**PF3D7_1352800 – Vacuolar fusion protein MON1, putative, Plasmodium falciparum**

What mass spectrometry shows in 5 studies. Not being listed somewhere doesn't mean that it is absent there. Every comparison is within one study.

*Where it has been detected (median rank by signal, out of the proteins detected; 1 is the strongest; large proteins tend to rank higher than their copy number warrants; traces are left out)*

- cultured cells [rank 1200 of 3800 (2 studies, 1200 to 1300)]
- gametocytes [rank 1600 of 4300 (1 study)]
- stage V gametocytes [rank 1200 of 2300 (1 study)]
- asexual blood stage (Plasmodium falciparum with Homo sapiens) [rank 2600 of 5900 (1 study)]

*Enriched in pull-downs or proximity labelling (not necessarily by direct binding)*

- rapalog-induced miniTurbo recruitment to PfVAP vs no rapalog [streptavidin pull-downs from Plasmodium falciparum 3D7 blood-stage parasites expressing 2xFKBP-PfVAP and FRB-miniTurbo]: 3.7-fold (n=3)